Escherichia coli mgsA – Methylglyoxal synthase [P0A731]

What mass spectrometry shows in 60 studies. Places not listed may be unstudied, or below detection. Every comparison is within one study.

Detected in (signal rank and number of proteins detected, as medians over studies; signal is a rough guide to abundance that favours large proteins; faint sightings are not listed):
  cultured cells [no. 780 of 1800 (52 studies, middle half 560 to 970)]
  cultured cells (Escherichia coli with Eggerthella lenta) [no. 690 of 1300 (1 study)]
  adhered cells [no. 640 of 1000 (1 study)]
  cultured cells (Escherichia coli with Escherichia phage hildybeyeler) [no. 1100 of 2400 (1 study)]
  cultured cells (Escherichia coli with Piromyces finnis) [no. 950 of 1600 (1 study)]
  cultured cells (Escherichia coli with Escherichia virus T7) [no. 1400 of 2700 (1 study)]
  biofilm [no. 1600 of 2600 (1 study)]

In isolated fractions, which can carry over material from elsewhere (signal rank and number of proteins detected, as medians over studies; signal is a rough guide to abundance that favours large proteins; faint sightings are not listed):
  cultured cells, soluble fraction [no. 550 of 2100 (1 study)]
  cultured cells, insoluble fraction [no. 570 of 2200 (1 study)]

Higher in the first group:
  Escherichia coli K-12 MG1655 cells grown in MOPS glucose minimal medium; aerobic vs anaerobic growth, wild type: 1.7-fold (n=3)
  Escherichia coli K-12 MG1655 cells grown in Gutnick minimal medium and nitrogen-starved for 24 h; hfq deletion vs wild type: 1.5-fold (n=3)

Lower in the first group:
  Escherichia coli cells; pta mutant vs wild type: 1.6-fold (n=3)
  uropathogenic Escherichia coli CFT073 cells grown in MOPS glucose minimal medium; aerobic vs anaerobic growth, wild type: 1.7-fold (n=3)
  Escherichia coli K-12 cells growing in LB; 90 min outgrowth vs stationary phase (0 min): quantified only in 0 min (n=2)
  Escherichia coli K-12 cultures; reduced CM-AMP1 (sub-lethal) vs untreated: 1.7-fold (n=5)
  Escherichia coli ATCC 25922 grown to early stationary phase in Mueller-Hinton broth; nitroxoline-resistant mutant M10 vs wild type: 2.2-fold (n=4)

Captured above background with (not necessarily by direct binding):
  probe-labelled Escherichia coli K-12 cells, avidin pull-down; probe A-PM-P2 10 µM vs DMSO: 2.4-fold (n=4)
  probe-labelled Escherichia coli K-12 cells, avidin pull-down; probe A-PM-P2 50 µM vs DMSO: 8.5-fold (n=4)